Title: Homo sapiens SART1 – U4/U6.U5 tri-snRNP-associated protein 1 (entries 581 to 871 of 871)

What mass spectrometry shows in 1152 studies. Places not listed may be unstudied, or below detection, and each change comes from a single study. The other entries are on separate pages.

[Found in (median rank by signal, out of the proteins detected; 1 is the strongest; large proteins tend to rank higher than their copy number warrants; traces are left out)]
liver metastasis — no. 2600 of 7000 (1 study)
articular chondrocytes — no. 2700 of 7200 (1 study)
colon organoids — no. 1800 of 3300 (3 studies, 1300 to 2300)
exocrine pancreas — no. 2400 of 5800 (2 studies, 2200 to 2500)
IMR-32 cells — no. 1800 of 3200 (1 study)
bone marrow leukemic blasts — no. 1500 of 2200 (1 study)
pancreas — no. 2300 of 5400 (4 studies, 750 to 3100)
macrophages — no. 2000 of 3900 (1 study)
podocytes — no. 1700 of 2900 (1 study)
NCI-H2030 cells — no. 2400 of 5600 (2 studies, 2300 to 2400)
triple-negative breast cancer cells — no. 1500 of 2300 (1 study)
differentiated neurons — no. 1800 of 3200 (1 study)
UPMD2 cells — no. 1800 of 3200 (1 study)
oral squamous cell carcinoma — no. 2200 of 4600 (1 study)
bronchial epithelial cells (Homo sapiens with Severe acute respiratory syndrome coronavirus 2) — no. 2300 of 5400 (1 study)
placental villi (Homo sapiens with Zika virus) — no. 1800 of 3200 (1 study)
mature monocyte-derived dendritic cells (Homo sapiens with human herpesvirus 2) — no. 2000 of 3800 (1 study)
colon mucosa — no. 2200 of 4600 (2 studies, 1700 to 2700)
soleus muscle — no. 2500 of 5800 (1 study)
glioblastoma stem cells — no. 1800 of 2900 (2 studies, 1300 to 2200)
Caki-2 cells — no. 1900 of 3300 (1 study)
amniotic fluid cells — no. 1700 of 2700 (1 study)
rectal cancer — no. 2100 of 4000 (1 study)
H4 cells — no. 2300 of 5100 (1 study)
honeycomb cyst airway — no. 2000 of 3500 (1 study)
microglia — no. 2800 of 7200 (1 study)
cholangiocytes — no. 2900 of 7500 (1 study)
pheochromocytoma cells — no. 2000 of 3600 (1 study)
MUTZ-3 cells — no. 2100 of 4200 (1 study)
placental villi — no. 1900 of 3200 (1 study)
Huh7 xenograft tumor (Homo sapiens with Mus musculus) — no. 2200 of 4400 (1 study)
Hs 766T cells — no. 1700 of 2700 (1 study)
alveolar type 2 epithelial cells — no. 1700 of 2600 (1 study)
skeletal muscle myotubes — no. 2000 of 3600 (1 study)
bronchial epithelial cells (Homo sapiens with Severe acute respiratory syndrome-related coronavirus) — no. 2500 of 5400 (1 study)
SCC-25 cells — no. 1900 of 3300 (1 study)
myotubes — no. 2400 of 4800 (1 study)
CD4+ CAR-T cells — no. 2400 of 5100 (1 study)
HBEC3-KT cells — no. 2300 of 4600 (1 study)
WI-38 cells — no. 1700 of 2500 (1 study)
kidney cortex — no. 2100 of 3600 (2 studies, 520 to 3600)
H1944 cells — no. 1800 of 2700 (1 study)
UPMM2 cells — no. 1900 of 3000 (1 study)
monocyte-derived mature dendritic cells (Homo sapiens with Human alphaherpesvirus 2) — no. 2200 of 3900 (1 study)
cartilage chondrocytes — no. 1900 of 3100 (1 study)
melanoma tumor — no. 1800 of 2700 (1 study)
dentate gyrus — no. 2400 of 4900 (1 study)
H1792 cells — no. 1900 of 2900 (1 study)
HFF-1 cells (Homo sapiens with Monkeypox virus) — no. 1900 of 3000 (1 study)
cardiac organoids — no. 2200 of 3900 (1 study)
blood neutrophils — no. 2300 of 4300 (5 studies, 2000 to 2700)
pelvis — no. 2600 of 5400 (1 study)
monocyte-derived macrophages — no. 2700 of 5800 (5 studies, 2200 to 4100)
mature monocyte-derived dendritic cells (Homo sapiens with human herpesvirus 1) — no. 2200 of 3800 (1 study)
vertebra — no. 2800 of 5700 (1 study)
colorectal adenoma — no. 2600 of 5200 (2 studies, 2400 to 2900)
glioblastoma tumor — no. 2100 of 3100 (1 study)
transplanted colon organoids — no. 2500 of 4700 (1 study)
coronary artery smooth muscle cells — no. 2300 of 3700 (2 studies, 2100 to 2400)
KURAMOCHI cells — no. 2700 of 5100 (1 study)
head and neck squamous cell carcinoma tumor — no. 3600 of 9200 (1 study)
neutrophils — no. 2400 of 4000 (2 studies, 1800 to 3000)
colon goblet cells — no. 3100 of 6800 (1 study)
adipose-derived stem cells — no. 2100 of 3100 (1 study)
intracellular in epithelial cells (Pseudomonas aeruginosa with Homo sapiens) — no. 2500 of 4200 (1 study)
skin — no. 2500 of 4200 (6 studies, 1200 to 3100)
epidermis of skin equivalent — no. 2300 of 3700 (1 study)
jejunal mucosa — no. 3100 of 6400 (1 study)
iPSC-derived midbrain dopaminergic neurons — no. 3200 of 6800 (2 studies, 3100 to 3300)
olfactory mucosa — no. 2200 of 3300 (1 study)
cerebellum — no. 2400 of 3800 (1 study)
skin organoid epidermis — no. 3300 of 7100 (1 study)
OE19 cells — no. 2200 of 3200 (1 study)
liver — no. 2900 of 5300 (7 studies, 1900 to 3900)
teratoma — no. 2300 of 3400 (1 study)
monocyte-derived mature dendritic cells — no. 2500 of 3900 (1 study)
monocyte-derived mature dendritic cells (Homo sapiens with Human alphaherpesvirus 1) — no. 2500 of 3900 (1 study)
endometrium — no. 2500 of 4000 (1 study)
skull — no. 2900 of 5100 (1 study)
femoral artery — no. 2400 of 3600 (1 study)
limbal epithelial stem cells — no. 2600 of 4100 (1 study)
NCI-H292 cells — no. 3100 of 6000 (1 study)
nasal epithelium ALI culture — no. 2700 of 4300 (1 study)
brain — no. 3100 of 5700 (2 studies, 3000 to 3200)
bone marrow mesenchymal progenitor cells — no. 2400 of 3500 (1 study)
mature monocyte-derived dendritic cells — no. 2500 of 3800 (1 study)
nasal epithelium ALI culture (Homo sapiens with Severe acute respiratory syndrome coronavirus 2) — no. 2700 of 4300 (1 study)
occipital cortex — no. 2600 of 3800 (1 study)
vertebra bone marrow — no. 3100 of 5400 (1 study)
intestinal epithelial cell monolayers — no. 3100 of 5500 (1 study)
nasal mucosa — no. 2700 of 4000 (1 study)
urinary bladder — no. 2900 of 4600 (1 study)
differentiated neural progenitor cells — no. 3300 of 5900 (1 study)
pelvis bone marrow — no. 3200 of 5500 (1 study)
mesangial cells — no. 3600 of 6800 (1 study)
skull bone marrow — no. 2900 of 4300 (1 study)
heart left ventricle — no. 3300 of 5500 (3 studies, 280 to 3800)
bile duct — no. 3100 of 4600 (1 study)
aortic smooth muscle cells — no. 3300 of 5300 (1 study)
adrenal gland — no. 3800 of 6900 (2 studies, 3800 to 3900)
cerebral cortex — no. 3600 of 6200 (2 studies, 3400 to 3900)
perirhinal cortex — no. 3400 of 4900 (1 study)
cultured adipocytes — no. 3800 of 6000 (1 study)
organotypic epidermis — no. 4100 of 6700 (1 study)
hippocampal graft (Homo sapiens with Mus musculus) — no. 4400 of 7600 (1 study)
white matter — no. 4300 of 6900 (1 study)
IMR-90 cells — no. 4700 of 7500 (1 study)

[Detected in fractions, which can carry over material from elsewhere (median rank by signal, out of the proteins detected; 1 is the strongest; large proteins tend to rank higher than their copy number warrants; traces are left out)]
HAP1 cells, nucleus — no. 100 of 2400 (1 study)
RPE1 cells, chromatin — no. 150 of 4600 (1 study)
Huh7 cells, nucleus — no. 160 of 4200 (1 study)
fibroblasts, nucleus (Homo sapiens with Murine respirovirus) — no. 260 of 6600 (1 study)
fibroblasts, nucleus — no. 260 of 6600 (1 study)
HEK293 cells, chromatin — no. 250 of 4500 (1 study)
PC-3 cells, membranes — no. 280 of 4600 (1 study)
REH cells, nucleus — no. 160 of 1400 (1 study)
KBM-7 cells, chromatin — no. 250 of 3200 (1 study)
HEK293F cells, nucleus — no. 340 of 5100 (1 study)
HL-60 cells, nucleus — no. 170 of 1300 (1 study)
BEAS-2B cells, nucleus — no. 340 of 3600 (1 study)
colorectal cancer cell lines, culture medium — no. 370 of 4100 (1 study)
U2OS cells, microtubule-enriched residue — no. 330 of 2800 (1 study)
coronary artery endothelial cells, nucleus — no. 220 of 1200 (1 study)
pancreatic cancer cell lines, culture medium — no. 430 of 4100 (1 study)
MDA-MB-231 cells, nucleus — no. 520 of 4600 (1 study)
SU-DHL-5 cells, chromatin — no. 460 of 3400 (1 study)
Jurkat cells, nucleus — no. 350 of 1900 (1 study)
lung cancer cell lines, culture medium — no. 520 of 4100 (1 study)
cancer-associated fibroblasts, culture medium — no. 520 of 4100 (1 study)
HEK293 cells, Sarkosyl-soluble fraction — no. 490 of 3300 (1 study)
U2OS cells, chromatin — no. 530 of 3600 (2 studies, 430 to 620)
H1299 cells, nuclear inclusions — no. 510 of 3300 (1 study)
pancreatic cancer cell lines, nucleus — no. 480 of 2800 (1 study)
naive pluripotent stem cells, chromatin — no. 700 of 5600 (1 study)
Jurkat cells, extracellular vesicles — no. 660 of 4600 (1 study)
HEK293 cells, nucleus — no. 360 of 1200 (1 study)
foreskin fibroblasts, nucleus — no. 720 of 4500 (1 study)
K562 cells, NP-40-soluble fraction — no. 810 of 5400 (1 study)
U2OS cells, nucleus — no. 560 of 2300 (2 studies, 480 to 640)
HEK293 cells, nucleoplasm — no. 700 of 3700 (2 studies, 630 to 780)
HCT116 cells, nucleus — no. 690 of 3100 (4 studies, 120 to 1300)
HEK293T cells, microsomes — no. 1100 of 6400 (1 study)
rhabdomyosarcoma cells, membranes — no. 980 of 4500 (1 study)
Huh7 cells, cytoplasm — no. 1200 of 5700 (1 study)
PC-3 cells, extracellular vesicles — no. 1000 of 3600 (1 study)
kidney organoids, cellular fraction — no. 1200 of 4100 (1 study)
engineered vascular tissue, ECM-enriched extract (guanidine) — no. 1700 of 7800 (1 study)
fibroblasts, organelles — no. 1700 of 6700 (1 study)
iPSC-derived cardiac fibroblast matrix, decellularized extracellular matrix — no. 1700 of 5700 (1 study)
fibroblasts, organelles (Homo sapiens with Murine respirovirus) — no. 2000 of 6700 (1 study)
engineered vascular tissue, soluble extract — no. 2400 of 8100 (1 study)

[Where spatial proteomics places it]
nucleus — U2OS cells, NCI-H1568 cells, NCI-H1975 cells, NCI-H2009 cells, NCI-H727 cells, liver, SGBS adipocytes, SGBS preadipocytes, THP-1 cells, CFBE41o- cells
high-density nucleosol, including ribosome — HCC827 cells, MCF7 cells, NCI-H322 cells, U251 cells

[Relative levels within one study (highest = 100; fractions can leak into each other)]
upper aerodigestive tract cancer cell lines 100, haematopoietic and lymphoid cancer cell lines 89, prostate cancer cell lines 84, bone cancer cell lines 80, down to thyroid cancer cells 34
KG-1a cells 100, NB4 cells 81, OCI-AML5 cells 80, HEL92.1.7 cells 76, down to HL-60 cells 43
KYSE-270 cells 100, SU.86.86 cells 80, TT cells 49, COR-L24 cells 42
PH5CM-LTb1 cells 100, PH5CH-LTm cells 93, PH5CH cells 88, Hep3B cells 86, down to PLC/PRF/5 cells 45
PANC-1 cells 100, PANC-1 and stellate cell co-culture 100
fractions of neural stem cells: nucleus 100, whole 46, cytosol 40
fractions of HEK293T cells: microsomes 100, whole 72, SEC61b-positive ER membrane vesicles 43

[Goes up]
human A1847 ovarian cancer cells | dBET6-resistant vs parental | 1.5x (n=4)
surgically resected breast tissue from patients with triple-negative breast cancer | triple-negative breast tumor vs matched adjacent non-tumor tissue | 2.1x (n=9)
engineered cardiac microtissues from human embryonic stem cell-derived cardiomyocytes and fibroblasts | hESC-macrophage engraftment vs no macrophages, day 3 | 1.8x (n=7)
colon tissue from colorectal cancer patients | colorectal cancer tumor vs adjacent normal tissue | 1.6x (n=45)
laser-microdissected epithelial cells from human fallopian tube lesions and high-grade serous carcinoma | invasive carcinoma vs FOXJ1-negative epithelium | 1.6x (n=6)
crude chromatin fraction of human HEK293 cells | heat shock vs control | 1.6x (n=3)
crude chromatin fraction of human HEK293 cells | heat shock followed by recovery vs control | 1.6x (n=3)
human HT-29 colorectal adenocarcinoma cells | 50 µM mitragynine (24 h) vs DMSO vehicle | 1.7x (n=5)
human induced pluripotent stem cells 201B7 vs human dermal fibroblasts HDF1388 in culture | iPSC 201B7 vs parental dermal fibroblasts | 2.7x (n=3)
human Ff-I01 iPSCs differentiated into hepatocyte-like cells in 2D culture | day 7 of differentiation vs day 0 iPSCs | 1.5x (n=3)
human K029A melanoma cells | chronic BRAF-inhibitor resistant vs parental, both DMSO-treated | 1.3x (n=3)
liver tissue from patients with hepatocellular carcinoma | hepatocellular carcinoma tumor vs adjacent non-tumor tissue | 4.1x (n=124)
formalin-fixed paraffin-embedded liver tissue from patients with hepatocellular carcinoma | lymphocyte-rich hepatocellular carcinoma vs adjacent normal tissue | 2.1x (n=13)
human neuroblastoma cells | CREB knockdown vs control | 2.1x (n=3)
human PANC-1 pancreatic cancer cells | P3H1 siRNA vs control siRNA | 1.9x (n=3)
formalin-fixed paraffin-embedded soft tissue sarcoma tumours from patients | leiomyosarcoma vs undifferentiated pleomorphic sarcoma | 1.6x (n=10)

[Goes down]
human A549 lung carcinoma cells (lysate) | actinomycin D + nutlin-3a vs untreated | 2.2x (n=3)
human A549 lung adenocarcinoma cells | bleomycin (60 ug/mL, 72 h) vs DMSO control | 1.6x (n=5)
human ASC/TERT1 adipose-derived mesenchymal stem cells carrying an empty vector | osteogenic induction for 14 days vs growth medium (day 0), mock control cells | 1.6x (n=3)
primary B cells isolated from human peripheral blood and cultured | EBV infection (14 days) vs uninfected | 1.4x (n=3)
primary B cells isolated from human peripheral blood and cultured | EBV infection (28 days) vs uninfected | 1.4x (n=3)
human bone marrow-derived mesenchymal stromal cells expanded in culture | adipogenic differentiation (14 days) vs undifferentiated | 2.6x (n=5)
brain organoids derived from human induced pluripotent stem cells | prototypic OROV BeAn infection vs mock | 1.7x (n=3)
brain organoids derived from human induced pluripotent stem cells | novel reassortant OROV infection vs mock | 1.7x (n=3)
10-week cortical organoids differentiated from human induced pluripotent stem cells vs human induced pluripotent stem cells (UCLiOO017-A-1 line) | cortical organoids (IDMA medium) vs undifferentiated iPSCs | 2.2x (n=3)
10-week cortical organoids differentiated from human induced pluripotent stem cells vs human induced pluripotent stem cells (UCLiOO017-A-1 line) | cortical organoids (BrainPhys medium) vs undifferentiated iPSCs | 14x (n=3)
human neocortex-derived neuroepithelial stem cell cultures | 60 days of differentiation vs undifferentiated stem cells | 2x (n=3)
human neocortex-derived neuroepithelial stem cell cultures | 90 days of differentiation vs undifferentiated stem cells | 2.2x (n=3)
urea-soluble insoluble fraction of human HEK293 cells transfected with huntingtin exon 1 constructs | Httex1 72Q vs Httex1 16Q | 1.8x (n=3)
human induced pluripotent stem cells undergoing hepatogenic differentiation | day 12 of hepatogenic differentiation vs day 0 undifferentiated | 2.1x (n=4)
human induced pluripotent stem cells undergoing hepatogenic differentiation | day 12 of HC3X differentiation vs day 0 undifferentiated | 2.2x (n=4)
human induced pluripotent stem cells undergoing hepatogenic differentiation | day 20 of HC3X differentiation vs day 0 undifferentiated | 2.1x (n=4)
human HL-60 cells | ATRA (10 µM, 72 h) vs no ATRA, wild type | 1.8x (n=2)
human HT-1080 fibrosarcoma cells | miR-940 overexpression vs control pre-miR transfection | 1.7x (n=4)
human hTERT RPE-1 retinal pigment epithelial cells | ionizing radiation-induced senescence vs proliferating cells | 2.4x (n=4)
polysomes isolated from human Huh7 cells | poliovirus (3 h) vs mock | 9.8x (n=3)
proliferative early-passage human IMR90 lung fibroblasts | Inflachromene (5 days) vs untreated | 1.6x (n=3)
H9 human embryonic stem cells differentiating into induced neurons by NGN2 induction | day 1 vs day 0 of neuronal differentiation | 1.7x (n=2)
H9 human embryonic stem cells differentiating into induced neurons by NGN2 induction | day 2 vs day 0 of neuronal differentiation | 1.8x (n=2)
H9 human embryonic stem cells differentiating into induced neurons by NGN2 induction | day 4 vs day 0 of neuronal differentiation | 1.5x (n=2)
H9 human embryonic stem cells differentiating into induced neurons by NGN2 induction | day 6 vs day 0 of neuronal differentiation | 1.4x (n=2); this study has 2 more such comparisons
human iPSC-derived NGN2-induced glial-free excitatory neurons (igNeurons) differentiated from iPSCs | 9 days of differentiation vs undifferentiated iPSCs | 1.7x (n=3)
human iPSC-derived NGN2-induced glial-free excitatory neurons (igNeurons) differentiated from iPSCs | day 40 neurons vs undifferentiated iPSCs | 4.3x (n=3)
human iPSC-derived cells carrying doxycycline-inducible NGN2, cultured feeder-free | day 7 of neuronal induction vs undifferentiated iPSCs | 2.1x (n=3)
human iPSC-derived cells carrying doxycycline-inducible NGN2, cultured feeder-free | day 14 of neuronal induction vs undifferentiated iPSCs | 2.3x (n=3)
decellularized extracellular matrix deposited by iPSC-derived cardiac fibroblasts | pro-fibrotic conditions (no bFGF, higher seeding density) vs control (bFGF) | 1.8x (n=3)
human iPSC-derived cardiomyocytes | day 60 vs day 5 of maturation, cTnC D65A mutant | 8.2x (n=3)
human KOLF2.1J iPSCs differentiated into neurons in culture | day 14 of neuronal differentiation vs undifferentiated iPSCs | 1.9x (n=5)
human KOLF2.1J iPSCs differentiated into neurons in culture | day 21 of neuronal differentiation vs undifferentiated iPSCs | 2.2x (n=5)
human KOLF2.1J iPSCs differentiated into neurons in culture | day 28 of neuronal differentiation vs undifferentiated iPSCs | 1.9x (n=5)
human iPSC-derived (KOLF2.1J) neurons differentiated for 21 days | H1N1 (MOI 5, 5 days) vs mock infection | 1.6x (n=3)
human iPSC-derived (KOLF2.1J) neurons differentiated for 21 days | HSV-1 (MOI 0.1, 5 days) vs mock infection | 1.6x (n=3)
human iPSC-derived (KOLF2.1J) neurons differentiated for 21 days | HSV-1 (MOI 1, 5 days) vs mock infection | 1.5x (n=3)
human jejunal enteroids derived from adult stem cells | apical-out suspension culture vs Matrigel culture, both in differentiation medium for 6 days | 1.7x (n=4)
lysosomes isolated by Lyso-IP from human K562 CRISPRi cells (total lysosomal extract) | ATP6V1E1 knockdown vs non-targeting control | 2.1x (n=3)
human LUHMES cells differentiated towards neurons in culture | day 15 of differentiation vs day 0, wild type | 1.9x (n=3)
human MDA-MB-231 breast cancer cells | palbociclib (7 days) vs DMSO, in serum-containing medium | 1.9x (n=2)
human MDA-MB-231 breast cancer cells | palbociclib (7 days) vs DMSO, serum-free medium for the last 24 h | 1.6x (n=3)
WHO grade I meningioma tumour tissue from patients | formalin-fixed paraffin-embedded vs fresh frozen preservation | 1.5x (n=8)
human OV231 ovarian cancer cells | wheldone (1 µM, 24 h) vs DMSO | 1.6x (n=3)
human PANC-1 pancreatic cancer cells | RMC-7977 (168 h) vs DMSO | 1.5x (n=3)
human ReNcell neural stem cells differentiated into neurons | day 8 vs day 0 of neuronal induction, 2D culture | 1.5x (n=2)
human ReNcell neural stem cells differentiated into neurons | day 18 vs day 0 of neuronal induction, 2D culture | 2x (n=2)
human ReNcell neural stem cells differentiated into neurons | day 3 vs day 0 of neuronal induction, 3D culture | 1.3x (n=2)
human ReNcell neural stem cells differentiated into neurons | day 8 vs day 0 of neuronal induction, 3D culture | 1.5x (n=2)
human ReNcell neural stem cells differentiated into neurons | day 18 vs day 0 of neuronal induction, 3D culture | 1.9x (n=2)
full-thickness skin biopsies from leg wounds of healthy older adults | 2 days after wounding vs 1 day after wounding | 1.6x (n=14)
full-thickness skin biopsies from leg wounds of healthy older adults | 7 days after wounding vs 1 day after wounding | 1.5x (n=14)
human THP-1 cells | Semliki Forest virus infection vs mock | 1.5x (n=4)
culture supernatant of human THP-1 cells | TNF plus cycloheximide (24 h) vs before treatment | 1.9x (n=4)
human WI-38 fibroblast cells | aging vs control | 2.2x

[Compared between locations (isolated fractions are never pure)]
Homo sapiens A549 cells | late vs early endosomes, infected without amphotericin B | 1.5x lower (n=3)
archival FFPE triple-negative breast cancer tissue, laser-microdissected cellular neighborhoods | immune-enriched vs tumor-enriched cellular neighborhood | 1.6x lower (n=4)
Homo sapiens CD4+ T cells | nucleus vs cytosol, resting cells | 7.2x higher (n=3)
cortical brain tissue of healthy adult humans | isolated cerebral vessels vs bulk cortical tissue | 5.5x higher (n=4)
Homo sapiens cultured cells | nucleus vs cytoplasm in mock-infected cells | 110x higher (n=4)
Homo sapiens foreskin fibroblasts | nuclear vs cytoplasmic fraction, mock-infected | 16x higher (n=3)
Homo sapiens HEK293F cells | nuclear fraction vs cytoplasmic fraction | 21x higher (n=4)
Homo sapiens | HUVECs vs iPSCs | 2x lower (n=3)
Homo sapiens iPSC-derived cortical neurons | neurites vs somata, wild-type ZNF804A | 2.8x lower (n=5)
extracellular vesicles from conditioned medium of human Jurkat cells | 30,000 g pellet vs 10,000 g pellet | 8.8x lower (n=3)
extracellular vesicles from conditioned medium of human Jurkat cells | 100,000 g pellet vs 10,000 g pellet | 7.2x lower (n=3)
Homo sapiens | KURAMOCHI vs NIHOVCAR3 cells | 1.6x lower (n=6)
Homo sapiens | MCF-7 vs HEK293 cells | 1.6x higher (n=3)
human neural stem cells | nucleus vs whole cell input | 2.1x higher (n=4)
human neural stem cells | nucleus vs cytosol | 2.4x higher (n=4)
Homo sapiens | SCC-25 cells vs HSC-6 cells | 2.5x lower (n=3)

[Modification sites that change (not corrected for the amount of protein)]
S111 phosphorylation (O43290): human PANC-1 pancreatic carcinoma cells | vvDD-IL2 vaccinia virus infection vs mock | 1.8x higher (n=4)
S321 phosphorylation (O43290): human MCF-7 breast cancer cells | FGF4 (1 h) vs untreated | 3.6x higher (n=3)
S348 phosphorylation (O43290): human BL-2 Burkitt lymphoma cells | 30 min anti-IgM stimulation vs unstimulated, both with DMSO solvent | 1.5x lower (n=2)
S348 phosphorylation (O43290): human DLD-1 cells | 10% serum (10 min) vs untreated | 27x lower (n=4)
S388 phosphorylation (O43290): human DLD-1 cells | 10% serum (10 min) vs untreated | 9.8x higher (n=4)
S388 phosphorylation (O43290): human MIA PaCa-2 cells | 10% serum (10 min) vs untreated | 20x higher (n=4)
S448 phosphorylation (O43290): human BL-2 Burkitt lymphoma cells | 30 min anti-IgM stimulation vs unstimulated, both with DMSO solvent | 1.5x higher (n=2)
S448 phosphorylation (O43290): human cardiac myocytes (HCM) in culture | 10% serum (10 min) vs untreated | 1.6x higher (n=4)
S448 phosphorylation (O43290): human DLD-1 cells | 10% serum (10 min) vs untreated | 2.6x higher (n=4)
S448 phosphorylation (O43290): human NCI-H358 lung cancer cells | MRTX1257 (24 h) vs DMSO | 1.6x lower (n=4)
S448 phosphorylation (O43290): human HaCaT cells | 10% serum (10 min) vs untreated | 4.7x higher (n=4)
S448 phosphorylation (O43290): human HepG2 cells | 10% serum (10 min) vs untreated | 2.1x higher (n=4)
S448 phosphorylation (O43290): human HMEC-1 microvascular endothelial cells | calcium ionophore-derived EVs (30 min) vs PBS | 1.7x higher (n=3)
S448 phosphorylation (O43290): human Jurkat T cells | activation for 15 min vs unstimulated | 1.9x higher (n=3)
S448 phosphorylation (O43290): human Jurkat T cells | activation for 18 h vs unstimulated | 1.6x higher (n=3)
S448 phosphorylation (O43290): human MIA PaCa-2 pancreatic cancer cells | MRTX1257 (24 h) vs DMSO | 1.5x lower (n=4)
S448 phosphorylation (O43290): human ML-1 cells | 10% serum (10 min) vs untreated | 1.6x higher (n=4)
S448 phosphorylation (O43290): human OVCAR5 ovarian cancer cells | cisplatin for 24 h vs untreated, V5 control cells | 2x higher (n=4)
S448 phosphorylation (O43290): human PANC-1 pancreatic carcinoma cells | vvDD-IL2 vaccinia virus infection vs mock | 1.3x higher (n=4)
S448 phosphorylation (O43290): human RPE1 epithelial cells | DYRK1B-SFB overexpression (doxycycline, 36 h) vs DYRK1B control line | 1.7x lower (n=2)
S448 phosphorylation (O43290): differentiated human SGBS adipocytes at day 12 | 2 µM rosiglitazone vs solvent control | 1.6x higher (n=4)
S448 phosphorylation (O43290): differentiated human SGBS adipocytes at day 12 vs human SGBS preadipocytes | differentiated adipocytes (solvent) vs preadipocytes | 1.7x lower (n=4)
S448 phosphorylation (O43290): human skin-derived mast cells cultured from skin | SCF (8 min) vs untreated | 8.5x higher (n=3)
S448 phosphorylation (O43290): human skin-derived mast cells cultured from skin | SCF (30 min) vs untreated | 6x higher (n=3)
S448 phosphorylation (O43290): human skin-derived mast cells cultured from foreskin tissue | SCF (8 min) vs untreated | 8.5x higher (n=3)
S448 phosphorylation (O43290): human skin-derived mast cells cultured from foreskin tissue | SCF (30 min) vs untreated | 6x higher (n=3)
S448 phosphorylation (O43290): human pluripotent stem cells differentiating into cerebral organoids | 1 day vs 0 min of differentiation | 1.3x higher (n=4)
S448 phosphorylation (O43290): human pluripotent stem cells differentiating into cerebral organoids | 4 days vs 0 min of differentiation | 1.6x higher (n=4)
S448 phosphorylation (O43290): human SU-DHL-4 cells | additional 10% serum (10 min) vs untreated | 3.6x higher (n=4)
S448 phosphorylation (O43290): CMAS knockout THP-1 macrophages stimulated with LPS | lipid-tethered Siglec-9 glycopolypeptide vs vehicle, both with LPS for 5 min | 1.7x higher (n=3)
S474 and/or S486 phosphorylation (O43290): human Jurkat T cells | activation for 15 min vs unstimulated | 5.1x higher (n=3)
S474 and/or S486 phosphorylation (O43290): human OVCAR5 ovarian cancer cells | cisplatin for 24 h vs untreated, V5-CT45 cells | 3.5x higher (n=4)
S474 and/or S486 phosphorylation (O43290): human retinal pigment epithelial cells | okadaic acid vs untreated | 1.3x lower (n=3)
S474 and/or S486 phosphorylation (O43290): differentiated human SGBS adipocytes at day 12 | 2 µM rosiglitazone vs solvent control | 4x higher (n=4)
S474 and/or S486 phosphorylation (O43290): differentiated human SGBS adipocytes at day 12 vs human SGBS preadipocytes | differentiated adipocytes (solvent) vs preadipocytes | 3.7x lower (n=4)
S48 phosphorylation (O43290): human Jurkat T cells | activation for 6 h vs unstimulated | 3.6x higher (n=3)
S48 phosphorylation (O43290): human Jurkat T cells | activation for 18 h vs unstimulated | 5.2x lower (n=3)
S598 phosphorylation (O43290): human retinal pigment epithelial cells | okadaic acid vs untreated | 1.3x lower (n=3)
S89 phosphorylation (O43290): human PANC-1 pancreatic carcinoma cells | vvDD-IL2 vaccinia virus infection vs mock | 1.7x lower (n=4)
T430 phosphorylation (O43290): human ML-1 cells | 10% serum (10 min) vs untreated | 13x higher (n=4)
T430 phosphorylation (O43290): human retinal pigment epithelial cells | okadaic acid vs untreated | 1.4x higher (n=3)
T430 phosphorylation (O43290): human RPE-1 retinal pigment epithelial cells | DYRK1A(WT)-SFB overexpression vs parental | 1.9x lower (n=4)
T430 phosphorylation (O43290): human pluripotent stem cells differentiating into cerebral organoids | 8 days vs 0 min of differentiation | 1.4x higher (n=4)
Y102 phosphotyrosine (O43290): human TMD8 lymphoma cells expressing BTK | pirtobrutinib vs DMSO in wild-type BTK cells | 1.8x higher (n=2)
Y102 phosphotyrosine (O43290): human TMD8 lymphoma cells expressing BTK | pirtobrutinib vs DMSO in BTK L528W cells | 1.5x higher (n=3)